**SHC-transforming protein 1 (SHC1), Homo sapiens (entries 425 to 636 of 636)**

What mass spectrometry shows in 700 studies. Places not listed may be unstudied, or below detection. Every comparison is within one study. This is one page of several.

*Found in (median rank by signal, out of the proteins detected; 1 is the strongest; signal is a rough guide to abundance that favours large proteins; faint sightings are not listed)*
- induced hepatocytes	rank 3800 of 5900 (1 study)
- SKOV3-IP1 cells	rank 4000 of 6300 (1 study)
- KBM-7 cells	rank 4300 of 7500 (1 study)
- articular chondrocytes	rank 4300 of 7200 (1 study)
- vertebra	rank 3800 of 5700 (1 study)
- OV231 cells	rank 4300 of 7200 (1 study)
- pluripotent stem cells	rank 3800 of 5600 (1 study)
- cerebral organoids	rank 4100 of 6600 (2 studies, 3000 to 5100)
- HEK293 cells	rank 4400 of 7700 (16 studies, middle half 4100 to 5000)
- Calu-3 cells	rank 4400 of 7400 (2 studies, 3900 to 4800)
- glioma stem cells	rank 4700 of 8500 (2 studies, 3600 to 5800)
- vertebra bone marrow	rank 3800 of 5400 (1 study)
- Mono-Mac-6 cells	rank 4000 of 6000 (1 study)
- SK-N-BE(2) cells (Homo sapiens with Human alphaherpesvirus 3)	rank 3800 of 5600 (1 study)
- iPSC-derived midbrain dopaminergic neurons	rank 4200 of 6800 (2 studies, 3800 to 4700)
- HEL cells	rank 3800 of 5500 (1 study)
- RCC4 cells	rank 4100 of 6300 (1 study)
- thoracic aorta	rank 4300 of 6800 (1 study)
- CD34+ hematopoietic stem/progenitor cells	rank 4300 of 7000 (1 study)
- THP-1 macrophages (Homo sapiens with Vaccinia virus)	rank 4400 of 7200 (1 study)
- granulosa cells	rank 4000 of 5700 (1 study)
- SEM cells	rank 4700 of 8100 (1 study)
- A431 cells	rank 4700 of 8000 (2 studies, 4100 to 5300)
- HAP1 cells	rank 4500 of 7100 (8 studies, middle half 4200 to 4700)
- cardiac organoids	rank 4400 of 6600 (1 study)
- Ishikawa cells	rank 4500 of 6800 (1 study)
- metastatic pancreatic ductal adenocarcinoma tumor	rank 4500 of 7000 (1 study)
- enteroids	rank 4400 of 6300 (1 study)
- prostate cancer organoids	rank 4700 of 7100 (1 study)
- head and neck squamous cell carcinoma tumor	rank 5500 of 9200 (1 study)
- synovial membrane	rank 4800 of 7000 (1 study)
- Caco-2 cells	rank 5000 of 7400 (1 study)
- HEK293 Flp-In cells	rank 5500 of 8400 (1 study)
- T-REx-293 cells	rank 6000 of 8900 (1 study)

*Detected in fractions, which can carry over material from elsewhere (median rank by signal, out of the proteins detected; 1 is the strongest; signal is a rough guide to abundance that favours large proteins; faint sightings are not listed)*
- MOLM-14 cells, extracellular vesicles	rank 160 of 2800 (1 study)
- myoblasts, membranes	rank 880 of 3000 (1 study)
- SK-N-BE(2)-C cells, plasma membrane	rank 1300 of 4900 (1 study)
- fibroblasts, cytosol	rank 1700 of 6100 (1 study)
- fibroblasts, cytosol (Homo sapiens with Murine respirovirus)	rank 1800 of 5900 (1 study)

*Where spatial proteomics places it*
- cytosol	NCI-H2009 cells, HEK293 cells, SGBS preadipocytes, A549 cells

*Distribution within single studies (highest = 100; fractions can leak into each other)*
- autonomic ganglia cancer cell lines 100, biliary tract cancer cell lines 66, pleura cancer cell lines 66, pancreas cancer cell lines 56, down to endometrium cancer cell lines 31
- BT-549 cells 100, HCC1569 cells 86, HCC70 cells 65, SK-BR-3 cells 63, down to LCC2 cells 43
- BT-20 cells 100, T47D cells 80, HCC1143 cells 74, HCC38 cells 70, down to HCC1419 cells 47
- BT-549 cells 100, HCC2157 cells 62, MDA-MB-231 cells 58, HCC1937 cells 57, down to MDA-MB-453 cells 32
- foreskin fibroblasts 100, induced pluripotent stem cells 62, embryoid bodies 49
- foreskin fibroblasts 100, embryonic stem cells 64, embryoid bodies 50
- PL-21 cells 100, OCI-AML3 cells 98, OCI-AML5 cells 78, SIG-M5 cells 69, down to MM6 cells 14
- A375 cells 100, SH-4 cells 94, SK-MEL-3 cells 74, G-361 cells 73, down to SK-MEL-1 cells 47
- COR-L24 cells 100, TT cells 96, SU.86.86 cells 67, KYSE-270 cells 45
- SK-N-AS cells 100, CAL-33 cells 50, Jurkat cells 20, HEK293T cells 14
- RPE1 cells 100, U2OS cells 76, HCT116 cells 55, HEK293T cells 27
- SNU-387 cells 100, HuH-1 cells 61, HLF cells 59, HLE cells 49, down to PLC/PRF/5 cells 23
- BLM cells 100, NCI-H2030 cells 64, SK-MEL-147 cells 55, K562 cells 50, down to Jurkat cells 20
- Panc 10.05 cells 100, PANC-1 cells 69, AsPC-1 cells 56, SW1990 cells 43, down to HPAC cells 19
- SNU-387 cells 100, HuH-1 cells 62, HLF cells 59, PH5CH-LTm cells 52, down to PLC/PRF/5 cells 23
- NCI-H23 cells culture medium 100, NCI-H1437 cells culture medium 97, NCI-H1975 cells culture medium 42
- ES-2 cells 100, OVSAHO cells 100, KURAMOCHI cells 96, A2780 cells 95, down to SK-OV-3 cells 44
- fractions of MDA-MB-231 cells: small extracellular vesicles 100, blebbisomes 56, motile vesicles 41, large extracellular vesicles 32

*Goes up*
- human 22Rv1 prostate cancer cells; PeS-9 (4 µM, 48 h) vs DMSO vehicle: 1.6× (n=3)
- human 22Rv1 prostate cancer cells vs human RWPE-1 benign prostate epithelial cells; 22Rv1 prostate cancer cells vs benign RWPE-1 cells, both in MEM: 1.5× (n=3)
- extracellular vesicles isolated from human amniotic fluid; term vs second trimester gestation: 7.5× (n=6)
- surgically resected breast tissue from patients with triple-negative breast cancer; triple-negative breast tumor vs matched adjacent non-tumor tissue: 1.6× (n=9)
- human BT-549 breast cancer cells vs human MCF-10A breast epithelial cells; BT-549 triple-negative breast cancer cells vs non-tumorigenic MCF-10A cells: 1.7× (n=9)
- differentiated epithelial cells of human colon organoids grown in vitro vs stem cells of human colon organoids grown in vitro; differentiated cells vs stem cells: 1.7× (n=3)
- human HCT116 cells with auxin-inducible degron-tagged UPF1; auxin-induced UPF1 depletion (24 h) vs DMSO: 1.5× (n=4)
- human HCT116 colorectal cancer cells; CSC-enriched spheroids in serum-free 3D culture vs adherent parental cells in serum-containing medium: 1.8× (n=3)
- human HEK293T cells; DMAC1 knockout vs wild type: 1.5× (n=3)
- human HT-29 colorectal adenocarcinoma cells; 25 µM mitragynine (24 h) vs DMSO vehicle: 1.5× (n=5)
- human HT-29 colorectal adenocarcinoma cells; 50 µM mitragynine (24 h) vs DMSO vehicle: 2.4× (n=5)
- human Huh7 hepatoma cells; 10 mM FAC vs untreated: 1.6× (n=4)
- human imBMEP-A immortalized bone marrow erythroid progenitor cells; day 7 vs day 0 of differentiation: 1.7× (n=8)
- proliferative early-passage human IMR90 lung fibroblasts; Inflachromene (5 days) vs untreated: 1.9× (n=3)
- induced hepatocytes differentiated from human iPSCs in culture vs human induced pluripotent stem cells; induced hepatocytes vs iPSCs, both control: 1.5× (n=5)
- human iPSC-derived endothelial cells vs human induced pluripotent stem cells; iPSC-derived endothelial cells (day 21) vs undifferentiated iPSCs: 3.1× (n=3)
- human NGN3-inducible iPSC-derived neurons (NGN3m line) differentiated in culture; day 5 vs day 3 of doxycycline-induced NGN3 differentiation: 1.6× (n=3)
- human K029A melanoma cells; chronic BRAF-inhibitor resistant vs parental, both DMSO-treated: 1.5× (n=3)
- liver tissue from patients with hepatocellular carcinoma; hepatocellular carcinoma tumor vs adjacent non-tumor tissue: 3.1× (n=124)
- human MCF-7 breast cancer cells; FGF2 (24 h) vs control: 1.6× (n=3)
- human MCF-7 breast cancer cells; FGF4 (24 h) vs control: 1.7× (n=3)
- human MDA-MB-231 breast cancer cells; palbociclib (7 days) vs DMSO, in serum-containing medium: 1.4× (n=2)
- human MDA-MB-231 breast cancer cells; palbociclib (7 days) vs DMSO, serum-free medium for the last 24 h: 1.5× (n=3)
- human NB1 neuroblastoma cells; ALKAL2 with lorlatinib vs ALKAL2 alone, 24 h: 1.3× (n=2)
- pancreatic cells differentiated in vitro from human embryonic stem cell line HUES8; day 59 duct-like organoids vs day 13 pancreatic progenitors: 1.5× (n=3)
- human induced pluripotent stem cell-derived retinal pigment epithelium monolayers; 48 h after enzymatic dissociation vs undissociated monolayer: 1.5× (n=3)
- full-thickness skin biopsies from leg wounds of healthy older adults; 2 days after wounding vs 1 day after wounding: 1.3× (n=14)
- human SW620 colorectal adenocarcinoma cells vs human SW480 colorectal adenocarcinoma cells; SW620 vs SW480 cells: 1.5× (n=3)
- human U251 glioblastoma cells under continuous temozolomide treatment; temozolomide for 6 days vs untreated: 1.6× (n=5)
- chromatin fraction of human U2OS cells; H2O2 (5 min) vs untreated: 2× (n=4)
- human VL-17A cells (HepG2 derivative overexpressing alcohol dehydrogenase and CYP2E1); 100 mM ethanol for 48 h vs untreated: 1.7× (n=5)
- human WaGa Merkel cell carcinoma cells; TA shRNA knockdown vs no knockdown, both with doxycycline for 9 days: 1.7× (n=3)
- human WaGa Merkel cell carcinoma cells; TA shRNA knockdown vs wild type (10 days): 1.5× (n=3)

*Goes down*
- 10-week cortical organoids differentiated from human induced pluripotent stem cells vs human induced pluripotent stem cells (UCLiOO017-A-1 line); cortical organoids (IDMA medium) vs undifferentiated iPSCs: quantified only in iPSC (n=3)
- human neural stem cells differentiated in culture for 14 days vs human neural stem cells in culture; 14 days of differentiation (PBS) vs undifferentiated: quantified only in undifferentiated (n=3)
- human FreeStyle 293-F (HEK293) suspension cells; AAV5 triple transfection (72 h) vs mock transfection: 5.2× (n=3)
- human Hep3B hepatoma cells with endogenous PNPLA3 (HiBiT-tagged); PNPLA3-I148M vs wild-type PNPLA3: 1.5× (n=8)
- human Hep3B hepatoma cells with endogenous PNPLA3 (HiBiT-tagged); PNPLA3-I148M vs wild-type PNPLA3, both treated with oleic acid for 16 h: 1.4× (n=8)
- human HFF-1 foreskin fibroblasts; HCMV infection (48 h) vs mock, in wild-type cells: 1.9× (n=4)
- human HFF-1 foreskin fibroblasts; HCMV infection (72 h) vs mock, in wild-type cells: 2.1× (n=4)
- human HFF-1 foreskin fibroblasts; HCMV infection (48 h) vs mock, in ZAP knockout cells: 1.8× (n=4)
- human HFF-1 foreskin fibroblasts; HCMV infection (72 h) vs mock, in ZAP knockout cells: 1.7× (n=4)
- human hiPSC-derived Ngn2-induced neurons vs human hiPSCs; Ngn2-induced neurons (18 days) vs hiPSCs: 8.2× (n=2)
- H9 human embryonic stem cells differentiating into induced neurons by NGN2 induction; day 2 vs day 0 of neuronal differentiation: 1.6× (n=2)
- H9 human embryonic stem cells differentiating into induced neurons by NGN2 induction; day 4 vs day 0 of neuronal differentiation: 1.8× (n=2)
- H9 human embryonic stem cells differentiating into induced neurons by NGN2 induction; day 6 vs day 0 of neuronal differentiation: 2.1× (n=2)
- H9 human embryonic stem cells differentiating into induced neurons by NGN2 induction; day 8 vs day 0 of neuronal differentiation: 2.1× (n=2); this study has 2 more such comparisons
- human iPSC-derived cells carrying doxycycline-inducible NGN2, cultured feeder-free; day 7 of neuronal induction vs undifferentiated iPSCs: 1.6× (n=3)
- human iPSC-derived cells carrying doxycycline-inducible NGN2, cultured feeder-free; day 14 of neuronal induction vs undifferentiated iPSCs: 1.9× (n=3)
- human induced pluripotent stem cells 201B7 vs human dermal fibroblasts HDF1388 in culture; iPSC 201B7 vs parental dermal fibroblasts: 2.4× (n=3)
- human iPSC-derived cardiomyocytes; day 60 vs day 5 of maturation, wild type: quantified only in WT day 5 (n=3)
- human KOLF2.1J iPSCs differentiated into neurons in culture; day 3 of neuronal differentiation vs undifferentiated iPSCs: 1.9× (n=5)
- human KOLF2.1J iPSCs differentiated into neurons in culture; day 7 of neuronal differentiation vs undifferentiated iPSCs: 3.2× (n=5)
- human KOLF2.1J iPSCs differentiated into neurons in culture; day 10 of neuronal differentiation vs undifferentiated iPSCs: 2.8× (n=5)
- human KOLF2.1J iPSCs differentiated into neurons in culture; day 14 of neuronal differentiation vs undifferentiated iPSCs: 2.6× (n=5); this study has 2 more such comparisons
- human NGN3-inducible iPSC-derived neurons (NGN3m line) differentiated in culture; day 3 vs day 0 of doxycycline-induced NGN3 differentiation: 1.8× (n=3)
- human Ff-I01 iPSCs differentiated into hepatocyte-like cells in 2D culture; day 4 of differentiation vs day 0 iPSCs: 1.6× (n=2)
- human Ff-I01 iPSCs differentiated into hepatocyte-like cells in 2D culture; day 7 of differentiation vs day 0 iPSCs: 2.1× (n=3)
- human Ff-I01 iPSCs differentiated into hepatocyte-like cells in 2D culture; day 9 of differentiation vs day 0 iPSCs: 2.4× (n=3)
- human Ff-I01 iPSCs differentiated into hepatocyte-like cells in 2D culture; day 11 of differentiation vs day 0 iPSCs: 2.7× (n=3); this study has 3 more such comparisons
- immortalized human KM155C25 skeletal muscle satellite cells; differentiation day 2 (48 h) vs proliferating myoblasts (day -1): 1.5× (n=3)
- immortalized human KM155C25 skeletal muscle satellite cells; differentiation day 3 (72 h) vs proliferating myoblasts (day -1): 1.3× (n=3)
- immortalized human KM155C25 skeletal muscle satellite cells; differentiation day 4 (96 h) vs proliferating myoblasts (day -1): 1.3× (n=3)
- early-stage non-small cell lung cancer tumours; large cell neuroendocrine carcinoma vs adenocarcinoma: 1.3× (n=10)
- human MCF7 breast cancer cells; long-term estrogen-deprived (LTED) vs parental, both serum-starved and unstimulated: 1.5× (n=3)
- human MDA-MB-231 breast cancer cells vs human MCF-10A breast epithelial cells; MDA-MB-231 triple-negative breast cancer cells vs non-tumorigenic MCF-10A cells: 2.5× (n=9)
- extracellular vesicles secreted by human MOLM-14 acute myeloid leukemia cells; 100 nM crenolanib vs DMSO control: 3.2× (n=3)
- extracellular vesicles secreted by human MOLM-14 acute myeloid leukemia cells; 10 nM crenolanib plus 50 nM HPI-1 vs DMSO control: 2.8× (n=3)
- human PANC-1 pancreatic cancer cells; RMC-7977 (168 h) vs DMSO: 1.9× (n=3)
- human pancreatic ductal adenocarcinoma cells; sotorasib (3 days) vs DMSO: 1.8× (n=3)
- human pancreatic ductal adenocarcinoma cells; sotorasib (5 days) vs DMSO: 1.7× (n=3)
- human PaTu-8902 pancreatic cancer cells; 500 nM brequinar (7 days) vs DMSO: 1.4× (n=3)
- human PaTu-8902 pancreatic cancer cells; 5 uM brequinar (7 days) vs DMSO: 1.8× (n=3)
- patient-derived organoids from metastatic prostate cancer (line B110L); olaparib plus abiraterone vs olaparib alone (24 h): 1.6× (n=2)
- human ReNcell neural stem cells differentiated into neurons; day 3 vs day 0 of neuronal induction, 2D culture: 1.4× (n=2)
- human ReNcell neural stem cells differentiated into neurons; day 8 vs day 0 of neuronal induction, 2D culture: 2× (n=2)
- human ReNcell neural stem cells differentiated into neurons; day 18 vs day 0 of neuronal induction, 2D culture: 1.7× (n=2)
- human ReNcell neural stem cells differentiated into neurons; day 3 vs day 0 of neuronal induction, 3D culture: 1.6× (n=2); this study has 2 more such comparisons
- human SH-SY5Y neuroblastoma cells; differentiated vs undifferentiated, wild type: 2.1× (n=3)
- human SH-SY5Y neuroblastoma cells; retinoic acid in 3% FBS for 6 days vs undifferentiated: 1.9× (n=3)
- in vitro stimulated primary human T cells; chronic vs acute stimulation at day 6: 2.9× (n=3)

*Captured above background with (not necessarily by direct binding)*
- immunoprecipitates from human CL68 lung adenocarcinoma cells (EGFR Del19/T790M); cetuximab (EGFR) pull-down vs mouse IgG, CL68 cells: quantified only in CL68 EGFR (n=3)
- streptavidin pull-downs of biotin-labelled proteins from human HEK293 cells expressing mitochondrial matrix-targeted APEX2; MTS-APEX2 labelling pull-down vs negative control: quantified only in MTS-APEX2 (n=3)
- Strep affinity pull-downs from human HEK293T cells; TwinStrep-AMPK alpha1 pull-down vs vector control pull-down: quantified only in AMPK alpha1 bait (n=3)
- streptavidin pull-downs of biotinylated proteins from human HEK-293T cells transduced with lentiviral constructs; TurboID::SQSTM1 pull-down vs TurboID alone: 3× (n=4)
- affinity purifications from immortalized normal human astrocytes; CCDC88A-ALK pull-down vs empty vector pull-down: 99× (n=3)
- affinity purifications from immortalized normal human astrocytes; PPP1CB-ALK pull-down vs empty vector pull-down: 27× (n=3)
- streptavidin pull-downs with biotinylated monobodies from human K562 cell lysate; AS25 monobody pull-down vs HA4 Y87A control monobody pull-down: quantified only in AS25 (n=3)
- streptavidin pull-downs from human cells with doxycycline-induced NRAS Q61R expression after 14 days of senescence induction; 673A-MA probe pull-down vs DMSO no-probe control: 11× (n=4)

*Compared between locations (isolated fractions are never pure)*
- archival FFPE triple-negative breast cancer tissue, laser-microdissected cellular neighborhoods; immune-enriched vs tumor-enriched cellular neighborhood: 1.5× lower (n=4)
- Homo sapiens CD4+ T cells; nucleus vs cytosol, resting cells: 3.2× lower (n=3)
- Homo sapiens CD4+ T cells; membrane/organelle fraction vs cytosol, resting cells: 1.6× lower (n=3)
- conditioned medium of human DiFi colorectal cancer cells; exomeres vs extracellular vesicle pellet, 2D culture: quantified only in EV pellet 2D (n=3)
- conditioned medium of human DiFi colorectal cancer cells; supermeres vs extracellular vesicle pellet, 2D culture: quantified only in EV pellet 2D (n=3)
- conditioned medium of human DiFi colorectal cancer cells grown in a 3D hollow-fiber bioreactor; heavy EVs vs small EVs: 9.1× lower (n=4)
- conditioned medium of human DiFi colorectal cancer cells grown in a 3D hollow-fiber bioreactor; non-vesicular fraction vs small EVs: quantified only in Small EVs (n=4)
- Homo sapiens; fibroblasts vs iPSCs: 1.6× higher (n=3)
- Homo sapiens; foreskin fibroblasts vs H9 embryonic stem cells: 1.5× higher (n=3)
- Homo sapiens; foreskin fibroblasts vs HS980 embryonic stem cells: 1.6× higher (n=3)
- Homo sapiens; HepG2 cells vs PH5CH hepatocytes: 2.1× lower (n=3)
- Homo sapiens; HUVECs vs iPSCs: 2.1× higher (n=3)
- extracellular vesicles from conditioned medium of human Jurkat cells; 100,000 g pellet vs 10,000 g pellet: 2.1× higher (n=3)
- Homo sapiens; KURAMOCHI vs NIHOVCAR3 cells: 1.7× higher (n=6)
- extracellular vesicles from human MDA-MB-231 breast cancer cells; MoVes vs small EVs: 2.4× lower (n=3)
- Homo sapiens; PC3 vs 22RV1 cells, both vehicle controls in full medium: 2× lower (n=2)
- Homo sapiens trophectoderm stem cells; extruded nanovesicles vs whole cell lysate: 2.4× lower (n=5)
- Homo sapiens; whole adipose tissue vs stromal vascular fraction: 1.6× higher (n=7)

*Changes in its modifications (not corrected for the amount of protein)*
- S115 phosphorylation (P29353): human BL-2 Burkitt lymphoma cells; 30 min anti-IgM stimulation vs unstimulated, both with DMSO solvent: 5.9× higher (n=2)
- S139 phosphorylation (P29353): human 5637 bladder cancer cells; hypoxia and glucose deprivation vs normoxia and glucose-replete: 1.7× lower (n=3)
- S139 phosphorylation (P29353): human A549 cells; HBSS starvation (1 h) vs fed DMEM: 1.9× higher (n=6)
- S139 phosphorylation (P29353): human BL-2 Burkitt lymphoma cells; 30 min anti-IgM stimulation vs unstimulated, both with DMSO solvent: 2.4× higher (n=2)
- S139 phosphorylation (P29353): human BT-474 cells; 10% serum (10 min) vs untreated: 1.9× lower (n=4)
- S139 phosphorylation (P29353): human HCT116 cells; Salmonella infection (30 min) vs uninfected: 2.3× higher (n=3)
- S139 phosphorylation (P29353): human ML-1 cells; 10% serum (10 min) vs untreated: 2.1× higher (n=4)
- S139 phosphorylation (P29353): human retinal pigment epithelial cells; USP7 inhibitor (2 h) vs untreated: 1.5× higher (n=3)
- S139 phosphorylation (P29353): human retinal pigment epithelial cells; USP7 inhibitor (4 h) vs untreated: 1.9× higher (n=2)
- S139 phosphorylation (P29353): human retinal pigment epithelial cells; okadaic acid vs untreated: 2.5× higher (n=3)
- S139 phosphorylation (P29353): differentiated human SGBS adipocytes at day 12; 2 µM rosiglitazone vs solvent control: 4.6× higher (n=4)
- S139 phosphorylation (P29353): human SH-SY5Y neuroblastoma cells, serum-starved for 4 h; insulin (10 nM, 15 min) vs unstimulated: 2.2× higher (n=5)
- S139 phosphorylation (P29353): human SH-SY5Y neuroblastoma cells, serum-starved for 4 h; IGF-1 (10 nM, 15 min) vs unstimulated: 2.9× higher (n=6)
- S139 phosphorylation (P29353): human SH-SY5Y neuroblastoma cells, serum-starved for 4 h; 1Ins analog (10 nM, 15 min) vs unstimulated: 3.5× higher (n=6)
- S139 phosphorylation (P29353): human pluripotent stem cells differentiating into cerebral organoids; 4 days vs 0 min of differentiation: 1.6× higher (n=4)
- S139 phosphorylation (P29353): human pluripotent stem cells differentiating into cerebral organoids; 8 days vs 0 min of differentiation: 2.3× higher (n=4)
- S139 phosphorylation (P29353): human T24 bladder cancer cells; hypoxia and glucose deprivation vs normoxia and glucose-replete: 1.9× lower (n=3)
- S213 phosphorylation (P29353): human BL-2 Burkitt lymphoma cells; 30 min anti-IgM stimulation vs unstimulated, both with DMSO solvent: 4.6× higher (n=2)
- S388 phosphorylation (P29353): human HaCaT cells; 10% serum (10 min) vs untreated: 14× higher (n=4)
- S388 phosphorylation (P29353): human ML-1 cells; 10% serum (10 min) vs untreated: 26× lower (n=4)
- S426 phosphorylation (P29353): human ACHN kidney cancer cells with RICTOR shRNA vs human ACHN kidney cancer cells with scrambled shRNA; RICTOR shRNA vs scrambled shRNA, both not irradiated: 86× higher (n=4)
- S453 phosphorylation (P29353): human BL-2 Burkitt lymphoma cells; 30 min anti-IgM stimulation vs unstimulated, both with DMSO solvent: 2× higher (n=2)
- T386 phosphorylation (P29353): human ML-1 cells; 10% serum (10 min) vs untreated: 44× higher (n=4)
- T393 phosphorylation (P29353): human BL-2 Burkitt lymphoma cells; 30 min anti-IgM stimulation vs unstimulated, both with DMSO solvent: 1.6× higher (n=2)
- T393 phosphorylation (P29353): human cardiac myocytes (HCM) in culture; 10% serum (10 min) vs untreated: 30× higher (n=4)
- Y349 tyrosine phosphorylation (P29353): human DOHH2 B-cell lymphoma cells; CSK inhibitor (15 min) vs DMSO: 14× higher (n=3)
- Y349 tyrosine phosphorylation (P29353): human DOHH2 B-cell lymphoma cells; CSK inhibitor (120 min) vs DMSO: 3.9× higher (n=3)
- Y349 tyrosine phosphorylation (P29353): human TMD8 B-cell lymphoma cells; CSK inhibitor (15 min) vs DMSO: 2.4× higher (n=3)
- Y349 and/or Y350 phosphorylation (P29353): human BL-2 Burkitt lymphoma cells; 30 min anti-IgM stimulation vs unstimulated, both with DMSO solvent: 3× higher (n=2)
- Y427 phosphorylation (P29353): human BL-2 Burkitt lymphoma cells; 30 min anti-IgM stimulation vs unstimulated, both with DMSO solvent: 4× higher (n=2)
- Y427 phosphotyrosine (P29353): washed blood platelets from healthy adult volunteers; CRP-XL (10 µg/ml, 5 min) vs resting: 1.5× higher (n=5)
- Y427 phosphorylation (P29353): human DLD-1 cells; 10% serum (10 min) vs untreated: 4.8× higher (n=4)
- Y427 tyrosine phosphorylation (P29353): human DOHH2 B-cell lymphoma cells; CSK inhibitor (15 min) vs DMSO: 16× higher (n=3)
- Y427 tyrosine phosphorylation (P29353): human DOHH2 B-cell lymphoma cells; CSK inhibitor (120 min) vs DMSO: 4.5× higher (n=3)
- Y427 phosphorylation (P29353): human HaCaT cells; 10% serum (10 min) vs untreated: 1.8× higher (n=4)
- Y427 tyrosine phosphorylation (P29353): human HBL1 B-cell lymphoma cells; CSK inhibitor (15 min) vs DMSO: 2.7× higher (n=3)
- Y427 phosphorylation (P29353): human K562 chronic myeloid leukemia cells and their imatinib-resistant derivative ImR; imatinib vs untreated in K562: 2.6× lower (n=4)
- Y427 phosphorylation (P29353): human ML-1 cells; 10% serum (10 min) vs untreated: 2.7× higher (n=4)
- Y427 phosphotyrosine (pY-IP enriched phosphorylation) (P29353): human MV4-11 leukemia cells; 100 nM midostaurin vs vehicle: 4.8× lower (n=2)
- Y427 phosphotyrosine (pY-IP enriched phosphorylation) (P29353): human MV4-11 leukemia cells; 10000 nM midostaurin vs vehicle: 4.6× lower (n=2)
- Y427 phosphorylation (P29353): human PANC-1 pancreatic carcinoma cells; vvDD-IL2 vaccinia virus infection vs mock: 1.3× higher (n=4)
- Y427 phosphorylation (P29353): human retinal pigment epithelial cells; USP7 inhibitor (4 h) vs untreated: 1.6× higher (n=2)
- Y427 phosphorylation (P29353): human skin-derived mast cells cultured from skin; SCF (8 min) vs untreated: quantified only in SCF 8 min (n=3)
- Y427 phosphorylation (P29353): human SU-DHL-4 cells; additional 10% serum (10 min) vs untreated: 2.4× higher (n=4)
- Y427 tyrosine phosphorylation (P29353): human TMD8 B-cell lymphoma cells expressing analog-sensitive CSK-T266G; 3-IB-PP1 (15 min) vs DMSO: 4.4× higher (n=2)
- Y427 tyrosine phosphorylation (P29353): human TMD8 B-cell lymphoma cells expressing analog-sensitive CSK-T266G; 3-IB-PP1 (120 min) vs DMSO: 3× higher (n=2)
- Y427 tyrosine phosphorylation (P29353): human TMD8 B-cell lymphoma cells; CSK inhibitor (15 min) vs DMSO: 2.6× higher (n=3)